== I79_016627 (60S ribosomal protein L18) in Cricetulus griseus ==

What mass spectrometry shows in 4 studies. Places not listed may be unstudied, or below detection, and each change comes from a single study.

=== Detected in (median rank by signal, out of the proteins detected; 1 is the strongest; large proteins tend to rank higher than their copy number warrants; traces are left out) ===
- CHO-K1GS cells	no. 37 of 4700 (1 study)
- CHO-K1 cells	no. 77 of 4400 (3 studies, 29 to 1100)

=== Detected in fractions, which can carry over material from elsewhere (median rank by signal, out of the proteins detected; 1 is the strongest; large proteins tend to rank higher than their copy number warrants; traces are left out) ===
- CHO cells, subcellular fractions pooled	no. 57 of 4600 (1 study)